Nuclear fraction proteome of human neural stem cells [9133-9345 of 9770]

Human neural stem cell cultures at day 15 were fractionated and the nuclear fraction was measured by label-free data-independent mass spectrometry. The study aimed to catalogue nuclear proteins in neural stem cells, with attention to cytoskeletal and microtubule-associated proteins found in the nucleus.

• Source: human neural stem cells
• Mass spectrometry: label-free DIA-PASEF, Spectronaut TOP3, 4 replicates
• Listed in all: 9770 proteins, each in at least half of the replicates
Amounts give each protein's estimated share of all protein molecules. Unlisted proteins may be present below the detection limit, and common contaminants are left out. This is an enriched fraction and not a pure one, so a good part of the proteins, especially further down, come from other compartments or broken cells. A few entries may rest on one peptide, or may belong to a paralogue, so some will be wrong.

• CYREN, Cell cycle regulator of non-homologous end joining [Q9BWK5]; 3.7 ppm, detected in 2 of 4, usual location: cytoplasm and nucleus
• MEGF9, Multiple epidermal growth factor-like domains protein 9 [Q9H1U4]; 3.7 ppm, usual location: membrane
• WDSUB1, WD repeat, SAM and U-box domain-containing protein 1 [Q8N9V3]; 3.7 ppm, detected in 3 of 4
• PPP2R3B, Serine/threonine-protein phosphatase 2A regulatory subunit B'' subunit beta [Q9Y5P8]; 3.7 ppm, usual location: nucleus
• SMIM11, Small integral membrane protein 11 [P58511]; 3.7 ppm, usual location: membrane
• SNX29, Sorting nexin-29 [Q8TEQ0]; 3.7 ppm
• ARFGEF2, Brefeldin A-inhibited guanine nucleotide-exchange protein 2 [Q9Y6D5]; 3.7 ppm, usual location: cytoplasm and membrane
• ZNF180, Zinc finger protein 180 [Q9UJW8]; 3.6 ppm, usual location: nucleus
• RNF8, E3 ubiquitin-protein ligase RNF8 [O76064]; 3.6 ppm, detected in 3 of 4, usual location: nucleus and cytoplasm
• LRIG3, Leucine-rich repeats and immunoglobulin-like domains protein 3 [Q6UXM1]; 3.6 ppm, usual location: cell membrane and cytoplasmic vesicle membrane
• ZNF45, Zinc finger protein 45 [Q02386]; 3.6 ppm, usual location: nucleus
• EBAG9, Receptor-binding cancer antigen expressed on SiSo cells [O00559]; 3.6 ppm, usual location: Golgi
• B4GALT6, Beta-1,4-galactosyltransferase 6 [Q9UBX8]; 3.6 ppm, detected in 3 of 4, usual location: Golgi
• USP32, Ubiquitin carboxyl-terminal hydrolase 32 [Q8NFA0]; 3.6 ppm, usual location: Golgi
• GNPTAB, N-acetylglucosamine-1-phosphotransferase subunits alpha/beta [Q3T906]; 3.6 ppm, usual location: Golgi
• SZT2, KICSTOR complex protein SZT2 [Q5T011]; 3.6 ppm, detected in 3 of 4, usual location: lysosome and peroxisome
• NPRL2, GATOR1 complex protein NPRL2 [Q8WTW4]; 3.6 ppm, usual location: lysosome
• JMJD7, Bifunctional peptidase and (3S)-lysyl hydroxylase JMJD7 [P0C870]; 3.6 ppm, usual location: nucleus and cytoplasm
• APBA1, Amyloid-beta A4 precursor protein-binding family A member 1 [Q02410]; 3.6 ppm, usual location: cytoplasm and perinuclear region
• TIGD5, Tigger transposable element-derived protein 5 [Q53EQ6]; 3.6 ppm, usual location: nucleus
• ABHD14B, Putative protein-lysine deacylase ABHD14B [Q96IU4]; 3.6 ppm, usual location: cytoplasm and nucleus
• TYW3, tRNA wybutosine-synthesizing protein 3 homolog [Q6IPR3]; 3.6 ppm, detected in 2 of 4
• HERC1, Probable E3 ubiquitin-protein ligase HERC1 [Q15751]; 3.6 ppm, usual location: membrane and cytoplasm
• ZNF33A, Zinc finger protein 33A [Q06730]; 3.6 ppm, usual location: nucleus
• DNAH10, Dynein axonemal heavy chain 10 [Q8IVF4]; 3.6 ppm, detected in 2 of 4, usual location: cytoplasm and cytoskeleton
• PEG3, Paternally-expressed gene 3 protein [Q9GZU2]; 3.6 ppm, detected in 3 of 4, usual location: nucleus and cytoplasm
• KDM8, Bifunctional peptidase and arginyl-hydroxylase JMJD5 [Q8N371]; 3.6 ppm, usual location: nucleus and chromosome
• RBM38, RNA-binding protein 38 [Q9H0Z9]; 3.6 ppm, usual location: cytoplasm and cytosol
• FAM167A, Protein FAM167A [Q96KS9]; 3.6 ppm
• ERC2, ERC protein 2 [O15083]; 3.6 ppm, usual location: cytoplasm and synapse
• DNAAF9, Dynein axonemal assembly factor 9 [Q5TEA3]; 3.6 ppm, detected in 2 of 4
• OCC1, Overexpressed in colon carcinoma 1 protein [Q8TAD7]; 3.6 ppm
• UNKL, Putative E3 ubiquitin-protein ligase UNKL [Q9H9P5]; 3.6 ppm, usual location: cytoplasm and nucleus
• PTPN6, Tyrosine-protein phosphatase non-receptor type 6 [P29350]; 3.6 ppm, detected in 3 of 4, usual location: cytoplasm and nucleus
• RARG, Retinoic acid receptor gamma [P13631]; 3.6 ppm, usual location: nucleus and cytoplasm
• ZNF84, Zinc finger protein 84 [P51523]; 3.6 ppm, usual location: nucleus
• SEC14L1, SEC14-like protein 1 [Q92503]; 3.6 ppm, detected in 3 of 4, usual location: cytoplasm and Golgi
• FKBPL, FK506-binding protein-like [Q9UIM3]; 3.6 ppm, detected in 2 of 4
• OLFM3, Noelin-3 [Q96PB7]; 3.6 ppm, detected in 2 of 4, usual location: secreted and synapse
• ZNF408, Zinc finger protein 408 [Q9H9D4]; 3.6 ppm, detected in 3 of 4, usual location: nucleus
• LIMD1, LIM domain-containing protein 1 [Q9UGP4]; 3.5 ppm, usual location: cytoplasm and nucleus
• LMO7, LIM domain only protein 7 [Q8WWI1]; 3.5 ppm
• PPP1R14A, Protein phosphatase 1 regulatory subunit 14A [Q96A00]; 3.5 ppm, detected in 3 of 4, usual location: cytoplasm
• JUNB, Transcription factor JunB [P17275]; 3.5 ppm, detected in 2 of 4, usual location: nucleus
• TTC41P, Putative tetratricopeptide repeat protein 41 [Q6P2S7]; 3.5 ppm, detected in 3 of 4, usual location: cytoplasm
• SMIM10L1, Small integral membrane protein 10-like protein 1 [P0DMW3]; 3.5 ppm, detected in 2 of 4
• VPS13B, Intermembrane lipid transfer protein VPS13B [Q7Z7G8]; 3.5 ppm, detected in 3 of 4, usual location: recycling endosome membrane and cytoplasmic vesicle
• SAYSD1, SAYSvFN domain-containing protein 1 [Q9NPB0]; 3.5 ppm, usual location: endoplasmic reticulum and cytoplasmic vesicle membrane
• CSPP1, Centrosome and spindle pole-associated protein 1 [Q1MSJ5]; 3.5 ppm, usual location: cytoplasm and cytoskeleton
• CLDN7, Claudin-7 [O95471]; 3.5 ppm, usual location: cell membrane and basolateral cell membrane
• SNAPC4, snRNA-activating protein complex subunit 4 [Q5SXM2]; 3.5 ppm, usual location: nucleus
• ENOX2, Ecto-NOX disulfide-thiol exchanger 2 [Q16206]; 3.5 ppm, usual location: cell membrane and secreted
• YPEL5, Protein yippee-like 5 [P62699]; 3.5 ppm, usual location: nucleus and cytoplasm
• ISCU, Iron-sulfur cluster assembly enzyme ISCU [Q9H1K1]; 3.5 ppm, usual location: mitochondrion and cytoplasm
• RASGRP1, RAS guanyl-releasing protein 1 [O95267]; 3.5 ppm, detected in 3 of 4, usual location: cytoplasm and cytosol
• METTL25, Probable methyltransferase-like protein 25 [Q8N6Q8]; 3.5 ppm
• ZNF526, Zinc finger protein 526 [Q8TF50]; 3.5 ppm, usual location: nucleus
• KLHL2, Kelch-like protein 2 [O95198]; 3.5 ppm, usual location: cytoplasm and cytoskeleton
• MTSS2, Protein MTSS 2 [Q765P7]; 3.5 ppm, usual location: cytoplasm and cell projection
• ADAMTS12, A disintegrin and metalloproteinase with thrombospondin motifs 12 [P58397]; 3.5 ppm, usual location: secreted and extracellular space
• ARL4A, ADP-ribosylation factor-like protein 4A [P40617]; 3.5 ppm, usual location: cell membrane and cytoplasm
• ZNF302, Zinc finger protein 302 [Q9NR11]; 3.5 ppm, usual location: nucleus
• NEIL3, Endonuclease 8-like 3 [Q8TAT5]; 3.5 ppm, detected in 3 of 4, usual location: nucleus and chromosome
• DGKQ, Diacylglycerol kinase theta [P52824]; 3.5 ppm, usual location: cytoplasm and cytosol
• PPP2R3A, Serine/threonine-protein phosphatase 2A regulatory subunit B'' subunit alpha [Q06190]; 3.5 ppm
• KDM7A, Lysine-specific demethylase 7A [Q6ZMT4]; 3.5 ppm, detected in 2 of 4, usual location: nucleus
• DENND4A, C-myc promoter-binding protein [Q7Z401]; 3.5 ppm, detected in 3 of 4, usual location: nucleus
• JAZF1, Juxtaposed with another zinc finger protein 1 [Q86VZ6]; 3.4 ppm, usual location: nucleus
• TRIM36, E3 ubiquitin-protein ligase TRIM36 [Q9NQ86]; 3.4 ppm, usual location: cytoplasm and cytoplasmic vesicle
• PLAT, Tissue-type plasminogen activator [P00750]; 3.4 ppm, detected in 3 of 4, usual location: secreted and extracellular space
• MSRB3, Methionine-R-sulfoxide reductase B3 [Q8IXL7]; 3.4 ppm, usual location: endoplasmic reticulum and mitochondrion
• ZBTB8B, Zinc finger and BTB domain-containing protein 8B [Q8NAP8]; 3.4 ppm, usual location: nucleus
• GRM5, Metabotropic glutamate receptor 5 [P41594]; 3.4 ppm, detected in 3 of 4, usual location: cell membrane
• WDR62, WD repeat-containing protein 62 [O43379]; 3.4 ppm, usual location: nucleus and cytoplasm
• RAPGEF2, Rap guanine nucleotide exchange factor 2 [Q9Y4G8]; 3.4 ppm, usual location: cytoplasm and perinuclear region
• BBS5, BBSome complex member BBS5 [Q8N3I7]; 3.4 ppm, detected in 3 of 4, usual location: cell projection and cilium membrane
• STK11IP, Serine/threonine-protein kinase 11-interacting protein [Q8N1F8]; 3.4 ppm, usual location: cytoplasm
• RAP1GAP2, Rap1 GTPase-activating protein 2 [Q684P5]; 3.4 ppm, detected in 3 of 4, usual location: cytoplasm and perinuclear region
• GCNT1, Beta-1,3-galactosyl-O-glycosyl-glycoprotein beta-1,6-N-acetylglucosaminyltransferase [Q02742]; 3.4 ppm, detected in 3 of 4, usual location: Golgi
• PRKCG, Protein kinase C gamma type [P05129]; 3.4 ppm, usual location: cytoplasm and perinuclear region
• SPIDR, DNA repair-scaffolding protein [Q14159]; 3.4 ppm, usual location: nucleus
• MAP3K2, Mitogen-activated protein kinase kinase kinase 2 [Q9Y2U5]; 3.4 ppm, detected in 3 of 4, usual location: cytoplasm and nucleus
• ZNF680, Zinc finger protein 680 [Q8NEM1]; 3.4 ppm, detected in 3 of 4, usual location: nucleus
• ACTL6B, Actin-like protein 6B [O94805]; 3.4 ppm, usual location: nucleus
• SCUBE2, Signal peptide, CUB and EGF-like domain-containing protein 2 [Q9NQ36]; 3.4 ppm, usual location: secreted and cell surface
• ECHDC3, Enoyl-CoA hydratase domain-containing protein 3, mitochondrial [Q96DC8]; 3.4 ppm, detected in 2 of 4, usual location: mitochondrion
• FERRY3, Ferry endosomal RAB5 effector complex subunit 3 [Q9NQ89]; 3.4 ppm, usual location: cytoplasm and early endosome
• DUSP22, Dual specificity protein phosphatase 22 [Q9NRW4]; 3.4 ppm, detected in 3 of 4, usual location: cytoplasm
• CCDC32, Coiled-coil domain-containing protein 32 [Q9BV29]; 3.4 ppm, usual location: membrane and coated pit
• PAX2, Paired box protein Pax-2 [Q02962]; 3.4 ppm, usual location: nucleus
• PIK3CD, Phosphatidylinositol 4,5-bisphosphate 3-kinase catalytic subunit delta isoform [O00329]; 3.4 ppm, detected in 3 of 4, usual location: cytoplasm
• ASTN2, Astrotactin-2 [O75129]; 3.4 ppm, usual location: membrane and perikaryon
• LATS1, Serine/threonine-protein kinase LATS1 [O95835]; 3.4 ppm, detected in 3 of 4, usual location: cytoplasm and cytoskeleton
• CAPNS1, Calpain small subunit 1 [P04632]; 3.4 ppm, usual location: cytoplasm and cell membrane
• SLC44A5, Choline transporter-like protein 5 [Q8NCS7]; 3.3 ppm, detected in 2 of 4, usual location: cell membrane
• PCDH18, Protocadherin-18 [Q9HCL0]; 3.3 ppm, usual location: cell membrane
• PRAG1, Inactive tyrosine-protein kinase PRAG1 [Q86YV5]; 3.3 ppm, usual location: cytoplasm and cell junction
• GPRASP3, G protein-coupled receptor associated sorting protein 3 [Q6PI77]; 3.3 ppm, usual location: cytoplasm and nucleus
• PARD6A, Partitioning defective 6 homolog alpha [Q9NPB6]; 3.3 ppm, detected in 3 of 4, usual location: cytoplasm and cell membrane
• ICA1L, Islet cell autoantigen 1-like protein [Q8NDH6]; 3.3 ppm, detected in 2 of 4
• LYPD1, Ly6/PLAUR domain-containing protein 1 [Q8N2G4]; 3.3 ppm, detected in 2 of 4, usual location: cell membrane
• RELT, Tumor necrosis factor receptor superfamily member 19L [Q969Z4]; 3.3 ppm, detected in 2 of 4, usual location: cell membrane and cytoplasm
• RAPGEF6, Rap guanine nucleotide exchange factor 6 [Q8TEU7]; 3.3 ppm, usual location: cytoplasm and cell membrane
• FUT9, 4-galactosyl-N-acetylglucosaminide 3-alpha-L-fucosyltransferase 9 [Q9Y231]; 3.3 ppm, detected in 3 of 4, usual location: Golgi
• PPIP5K1, Inositol hexakisphosphate and diphosphoinositol-pentakisphosphate kinase 1 [Q6PFW1]; 3.3 ppm, detected in 3 of 4, usual location: cytoplasm and cytosol
• SLC35A2, UDP-galactose translocator [P78381]; 3.3 ppm, detected in 2 of 4, usual location: endoplasmic reticulum and Golgi
• ZNF835, Zinc finger protein 835 [Q9Y2P0]; 3.3 ppm, usual location: nucleus
• DRC1, Dynein regulatory complex protein 1 [Q96MC2]; 3.3 ppm, detected in 2 of 4, usual location: cytoplasm and cytoskeleton
• EZH1, Histone-lysine N-methyltransferase EZH1 [Q92800]; 3.3 ppm, detected in 3 of 4, usual location: nucleus
• NCR3LG1, Natural cytotoxicity triggering receptor 3 ligand 1 [Q68D85]; 3.3 ppm, usual location: cell membrane
• NTN1, Netrin-1 [O95631]; 3.3 ppm, usual location: secreted and cytoplasm
• FAM222B, Protein FAM222B [Q8WU58]; 3.3 ppm
• C9orf40, Uncharacterized protein C9orf40 [Q8IXQ3]; 3.3 ppm, detected in 3 of 4
• COX17, Cytochrome c oxidase copper chaperone [Q14061]; 3.3 ppm, usual location: mitochondrion and cytoplasm
• CCND2, G1/S-specific cyclin-D2 [P30279]; 3.3 ppm, detected in 3 of 4, usual location: nucleus and cytoplasm
• SLC29A3, Equilibrative nucleoside transporter 3 [Q9BZD2]; 3.3 ppm, usual location: lysosome and late endosome membrane
• MINDY2, Ubiquitin carboxyl-terminal hydrolase MINDY-2 [Q8NBR6]; 3.3 ppm
• MKNK1, MAP kinase-interacting serine/threonine-protein kinase 1 [Q9BUB5]; 3.3 ppm, usual location: cytoplasm and nucleus
• SHOC1, Protein shortage in chiasmata 1 ortholog [Q5VXU9]; 3.3 ppm, detected in 2 of 4, usual location: chromosome
• ZNF737, Zinc finger protein 737 [O75373]; 3.3 ppm, usual location: nucleus
• FKBP15, FK506-binding protein 15 [Q5T1M5]; 3.3 ppm, usual location: cytoplasm and cell projection
• XYLB, Xylulose kinase [O75191]; 3.3 ppm
• THSD7A, Thrombospondin type-1 domain-containing protein 7A [Q9UPZ6]; 3.3 ppm, detected in 3 of 4, usual location: cell membrane and cell projection
• AMDHD2, N-acetylglucosamine-6-phosphate deacetylase [Q9Y303]; 3.3 ppm, detected in 2 of 4
• MSRB2, Methionine-R-sulfoxide reductase B2, mitochondrial [Q9Y3D2]; 3.3 ppm, detected in 3 of 4, usual location: mitochondrion
• CYP4X1, Cytochrome P450 4X1 [Q8N118]; 3.3 ppm, detected in 3 of 4, usual location: endoplasmic reticulum and microsome membrane
• ALKBH6, Probable RNA/DNA demethylase ALKBH6 [Q3KRA9]; 3.2 ppm, detected in 2 of 4, usual location: cytoplasm and nucleus
• KIAA1549L, UPF0606 protein KIAA1549L [Q6ZVL6]; 3.2 ppm, usual location: membrane
• IRAK1, Interleukin-1 receptor-associated kinase 1 [P51617]; 3.2 ppm, detected in 3 of 4, usual location: cytoplasm and nucleus
• GPSM2, G-protein-signaling modulator 2 [P81274]; 3.2 ppm, detected in 2 of 4, usual location: cytoplasm and cell cortex
• ZNF862, Zinc finger protein 862 [O60290]; 3.2 ppm, usual location: nucleus
• TENM2, Teneurin-2 [Q9NT68]; 3.2 ppm, usual location: cell membrane and presynaptic cell membrane
• TRIM37, E3 ubiquitin-protein ligase TRIM37 [O94972]; 3.2 ppm, usual location: chromosome and cytoplasm
• ARF1, ADP-ribosylation factor 1 [P84077]; 3.2 ppm, detected in 3 of 4, usual location: Golgi and synapse
• TECPR1, Tectonin beta-propeller repeat-containing protein 1 [Q7Z6L1]; 3.2 ppm, detected in 3 of 4, usual location: cytoplasmic vesicle and autophagosome membrane
• HPDL, 4-hydroxyphenylpyruvate dioxygenase-like protein [Q96IR7]; 3.2 ppm, detected in 2 of 4, usual location: mitochondrion
• PRNP, Major prion protein [P04156]; 3.2 ppm, usual location: cell membrane and Golgi
• NSG1, Neuronal vesicle trafficking-associated protein 1 [P42857]; 3.2 ppm, detected in 3 of 4, usual location: membrane and Golgi
• FBXW5, F-box/WD repeat-containing protein 5 [Q969U6]; 3.2 ppm, detected in 2 of 4, usual location: cytoplasm
• ST13, Hsc70-interacting protein [P50502]; 3.2 ppm, usual location: cytoplasm
• HROB, Homologous recombination OB-fold protein [Q8N3J3]; 3.2 ppm, usual location: nucleus and chromosome
• SPATA7, Spermatogenesis-associated protein 7 [Q9P0W8]; 3.2 ppm, usual location: cytoplasm and cytoskeleton
• AFF2, AF4/FMR2 family member 2 [P51816]; 3.2 ppm, usual location: nucleus
• MTF1, Metal regulatory transcription factor 1 [Q14872]; 3.2 ppm, usual location: nucleus and cytoplasm
• PLCE1, 1-phosphatidylinositol 4,5-bisphosphate phosphodiesterase epsilon-1 [Q9P212]; 3.2 ppm, detected in 2 of 4, usual location: cytoplasm and cytosol
• CDC42EP3, Cdc42 effector protein 3 [Q9UKI2]; 3.2 ppm, detected in 3 of 4, usual location: endomembrane system and cytoplasm
• ASTE1, Single-strand DNA endonuclease ASTE1 [Q2TB18]; 3.2 ppm
• NFKBIE, NF-kappa-B inhibitor epsilon [O00221]; 3.2 ppm, detected in 3 of 4, usual location: cytoplasm
• TOP1MT, DNA topoisomerase I, mitochondrial [Q969P6]; 3.2 ppm, detected in 3 of 4, usual location: mitochondrion
• SELENOO, Protein adenylyltransferase SelO, mitochondrial [Q9BVL4]; 3.2 ppm, usual location: mitochondrion
• RASA4B, Ras GTPase-activating protein 4B [C9J798]; 3.2 ppm, usual location: cytoplasm and cytosol
• VPS9D1, VPS9 domain-containing protein 1 [Q9Y2B5]; 3.1 ppm
• PLEKHD1, Pleckstrin homology domain-containing family D member 1 [A6NEE1]; 3.1 ppm, detected in 2 of 4
• SECISBP2L, Selenocysteine insertion sequence-binding protein 2-like [Q93073]; 3.1 ppm
• COQ3, Ubiquinone biosynthesis O-methyltransferase, mitochondrial [Q9NZJ6]; 3.1 ppm, detected in 2 of 4, usual location: mitochondrion
• ZNF852, Zinc finger protein 852 [Q6ZMS4]; 3.1 ppm, usual location: nucleus
• NOL4, Nucleolar protein 4 [O94818]; 3.1 ppm, usual location: nucleus and nucleolus
• KCNK10, Potassium channel subfamily K member 10 [P57789]; 3.1 ppm, usual location: cell membrane
• PNPLA2, Patatin-like phospholipase domain-containing protein 2 [Q96AD5]; 3.1 ppm, detected in 2 of 4, usual location: lipid droplet and cell membrane
• IDS, Iduronate 2-sulfatase [P22304]; 3.1 ppm, detected in 3 of 4, usual location: lysosome
• ZNF329, Zinc finger protein 329 [Q86UD4]; 3.1 ppm, usual location: nucleus
• E2F8, Transcription factor E2F8 [A0AVK6]; 3.1 ppm, detected in 3 of 4, usual location: nucleus
• CNTROB, Centrobin [Q8N137]; 3.1 ppm, usual location: cytoplasm and cytoskeleton
• APLP1, Amyloid beta precursor like protein 1 [P51693]; 3.1 ppm, usual location: cell membrane and cytoplasm
• ERO1B, ERO1-like protein beta [Q86YB8]; 3.1 ppm, detected in 2 of 4, usual location: endoplasmic reticulum
• GCNT2, N-acetyllactosaminide beta-1,6-N-acetylglucosaminyl-transferase [Q8N0V5]; 3.1 ppm, detected in 2 of 4, usual location: Golgi
• WASHC2C, WASH complex subunit 2C [Q9Y4E1]; 3.1 ppm, detected in 3 of 4, usual location: early endosome membrane and cell membrane
• GTDC1, tRNA-queuosine alpha-mannosyltransferase [Q4AE62]; 3.1 ppm, usual location: cytoplasm and nucleus
• ARL5A, ADP-ribosylation factor-like protein 5A [Q9Y689]; 3.1 ppm, detected in 2 of 4
• PROSER2, Proline and serine-rich protein 2 [Q86WR7]; 3.1 ppm
• COL3A1, Collagen alpha-1(III) chain [P02461]; 3 ppm, detected in 2 of 4, usual location: secreted and extracellular space
• AMACR, Alpha-methylacyl-CoA racemase [Q9UHK6]; 3 ppm, detected in 2 of 4, usual location: peroxisome and mitochondrion
• DCT, L-dopachrome tautomerase [P40126]; 3 ppm, detected in 3 of 4, usual location: melanosome membrane and melanosome
• PAG1, Phosphoprotein associated with glycosphingolipid-enriched microdomains 1 [Q9NWQ8]; 3 ppm, usual location: cell membrane
• IFFO1, Non-homologous end joining factor IFFO1 [Q0D2I5]; 3 ppm, detected in 3 of 4, usual location: nucleus and nucleoplasm
• HLA-E, HLA class I histocompatibility antigen, alpha chain E [P13747]; 3 ppm, detected in 3 of 4, usual location: cell membrane and Golgi
• LDOC1, Protein LDOC1 [O95751]; 3 ppm, detected in 3 of 4, usual location: nucleus
• ENTPD7, Ectonucleoside triphosphate diphosphohydrolase 7 [Q9NQZ7]; 3 ppm, usual location: cytoplasmic vesicle membrane
• NCOA4, Nuclear receptor coactivator 4 [Q13772]; 3 ppm, detected in 2 of 4, usual location: cytoplasmic vesicle and autophagosome
• FAM135A, Protein FAM135A [Q9P2D6]; 3 ppm, detected in 2 of 4
• ZNF670, Zinc finger protein 670 [Q9BS34]; 3 ppm, usual location: nucleus
• PPP2R5B, Serine/threonine-protein phosphatase 2A 56 kDa regulatory subunit beta isoform [Q15173]; 3 ppm, detected in 2 of 4, usual location: cytoplasm
• RGL2, Ral guanine nucleotide dissociation stimulator-like 2 [O15211]; 3 ppm
• CHMP4C, Charged multivesicular body protein 4c [Q96CF2]; 3 ppm, detected in 2 of 4, usual location: cytoplasm and cytosol
• PRMT2, Protein arginine N-methyltransferase 2 [P55345]; 3 ppm, detected in 3 of 4, usual location: cytoplasm and nucleus
• NMU, Neuromedin-U [P48645]; 3 ppm, usual location: secreted
• EVI5, Ecotropic viral integration site 5 protein homolog [O60447]; 3 ppm, detected in 2 of 4, usual location: nucleus and cytoplasm
• SERGEF, Secretion-regulating guanine nucleotide exchange factor [Q9UGK8]; 3 ppm, detected in 2 of 4, usual location: cytoplasm and nucleus
• SCGN, Secretagogin [O76038]; 3 ppm, detected in 2 of 4, usual location: cytoplasm and secreted
• ZNF142, Zinc finger protein 142 [P52746]; 3 ppm, usual location: nucleus
• LTO1, Protein LTO1 homolog [Q8WV07]; 3 ppm, usual location: nucleus
• PDSS1, All trans-polyprenyl-diphosphate synthase PDSS1 [Q5T2R2]; 3 ppm, detected in 2 of 4, usual location: mitochondrion
• SLC35E3, Solute carrier family 35 member E3 [Q7Z769]; 3 ppm, detected in 2 of 4, usual location: membrane
• FKBP14, Peptidyl-prolyl cis-trans isomerase FKBP14 [Q9NWM8]; 3 ppm, usual location: endoplasmic reticulum
• ID3, DNA-binding protein inhibitor ID-3 [Q02535]; 3 ppm, detected in 2 of 4, usual location: nucleus
• SCAND1, SCAN domain-containing protein 1 [P57086]; 2.9 ppm, detected in 3 of 4, usual location: nucleus
• ILRUN, Protein ILRUN [Q9H6K1]; 2.9 ppm, detected in 2 of 4, usual location: cytoplasm and nucleus
• AGO4, Protein argonaute-4 [Q9HCK5]; 2.9 ppm, detected in 3 of 4, usual location: cytoplasm and p-body
• PIK3CB, Phosphatidylinositol 4,5-bisphosphate 3-kinase catalytic subunit beta isoform [P42338]; 2.9 ppm, detected in 2 of 4, usual location: cytoplasm and nucleus
• PPP1R1A, Protein phosphatase 1 regulatory subunit 1A [Q13522]; 2.9 ppm
• SCYL3, Protein-associating with the carboxyl-terminal domain of ezrin [Q8IZE3]; 2.9 ppm, usual location: cytoplasm and Golgi
• SEMA4G, Semaphorin-4G [Q9NTN9]; 2.9 ppm, detected in 3 of 4, usual location: cell membrane
• VEPH1, Ventricular zone-expressed PH domain-containing protein homolog 1 [Q14D04]; 2.9 ppm, detected in 3 of 4, usual location: cell membrane
• RCN3, Reticulocalbin-3 [Q96D15]; 2.9 ppm, detected in 2 of 4, usual location: endoplasmic reticulum
• ZNF766, Zinc finger protein 766 [Q5HY98]; 2.9 ppm, detected in 3 of 4, usual location: nucleus
• ZNF816, Zinc finger protein 816 [Q0VGE8]; 2.9 ppm, detected in 3 of 4, usual location: nucleus
• GATC, Glutamyl-tRNA(Gln) amidotransferase subunit C, mitochondrial [O43716]; 2.9 ppm, detected in 3 of 4, usual location: mitochondrion
• ADCY10, Adenylate cyclase type 10 [Q96PN6]; 2.9 ppm, detected in 3 of 4, usual location: cell membrane and cytoplasm
• PDP2, [Pyruvate dehydrogenase [acetyl-transferring]]-phosphatase 2, mitochondrial [Q9P2J9]; 2.9 ppm, detected in 2 of 4, usual location: mitochondrion
• PGGHG, Protein-glucosylgalactosylhydroxylysine glucosidase [Q32M88]; 2.9 ppm, detected in 3 of 4
• SSPOP, SCO-spondin [A2VEC9]; 2.9 ppm, detected in 2 of 4, usual location: secreted and extracellular space
• AKIRIN2, Akirin-2 [Q53H80]; 2.9 ppm, detected in 2 of 4, usual location: nucleus and cytoplasm
• SHQ1, Protein SHQ1 homolog [Q6PI26]; 2.9 ppm, detected in 3 of 4, usual location: cytoplasm and cytosol